VIT_14s0066g00800 (DUF1421 domain-containing protein), Vitis vinifera [F6HUX3]

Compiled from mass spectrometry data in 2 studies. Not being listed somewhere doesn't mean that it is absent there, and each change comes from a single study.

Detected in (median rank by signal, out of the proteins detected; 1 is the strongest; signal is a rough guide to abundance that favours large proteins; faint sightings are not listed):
- leaf petiole (Vitis vinifera with Grapevine red blotch virus)	no. 1000 of 4000 (1 study)
- leaf petiole	no. 1200 of 3900 (1 study)

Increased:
- veraison vs pre-veraison [berry mesocarp of Niagara Rosada grapevine]: 2.5× (n=3)
- post-veraison vs pre-veraison [berry mesocarp of Niagara Rosada grapevine]: 2.2× (n=3)